Caenorhabditis elegans pqn-87 (MATH domain-containing protein) [K8ESL3]

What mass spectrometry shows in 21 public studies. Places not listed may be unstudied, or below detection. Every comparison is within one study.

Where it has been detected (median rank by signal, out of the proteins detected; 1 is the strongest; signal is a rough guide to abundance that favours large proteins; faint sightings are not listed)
- young adult: #750 of 5200 (2 studies, 280 to 1200)
- embryo: #520 of 1900 (1 study)
- whole animal: #920 of 5000 (3 studies, 670 to 1100)
- whole organism: #1400 of 4100 (6 studies, 900 to 2100)
- adult worm: #1100 of 2100 (1 study)
- whole body: #1800 of 5100 (5 studies, 1000 to 3000)
- gonad: #1300 of 2500 (1 study)
- larva: #1600 of 3300 (1 study)
- dauer larva: #1900 of 3100 (1 study)

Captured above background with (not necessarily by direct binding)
- Sip1 pull-down vs pre-immune serum control, at 20 °C, in antiserum co-immunoprecipitations from lysate of mixed-stage Caenorhabditis elegans worms: 6.7-fold (n=3)
- Hsp16.2 pull-down vs pre-immune serum control, at 20 °C, in antiserum co-immunoprecipitations from lysate of mixed-stage Caenorhabditis elegans worms: 7.2-fold (n=3)
- Sip1 pull-down vs pre-immune serum control, at 37 °C, in antiserum co-immunoprecipitations from lysate of mixed-stage Caenorhabditis elegans worms: 2.9-fold (n=3)
- Hsp16.2 pull-down vs pre-immune serum control, at 37 °C, in antiserum co-immunoprecipitations from lysate of mixed-stage Caenorhabditis elegans worms: 3.3-fold (n=3)
- UV-crosslinked vs non-crosslinked oligo(dT) capture, vhl-1(ok161) mutant, in oligo(dT) pull-downs from young adult vhl-1(ok161) mutant Caenorhabditis elegans worms: 5.9-fold (n=2)

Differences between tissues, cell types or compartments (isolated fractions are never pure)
- gonad vs intestine, single-worm tissue, in Caenorhabditis elegans: 7.8-fold higher (n=6)
- gonad vs intestine, tissue pooled from five worms, in Caenorhabditis elegans: 3.9-fold higher (n=4)